## gamma-Glutamylornithine

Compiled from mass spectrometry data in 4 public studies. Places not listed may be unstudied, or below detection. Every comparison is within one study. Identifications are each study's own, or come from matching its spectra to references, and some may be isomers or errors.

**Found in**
• blood plasma (Mus musculus)  1 study
• liver (Mus musculus)  1 study
• gastrocnemius muscle (Mus musculus)  1 study
• cultured cells (Porphyromonas gingivalis)  1 study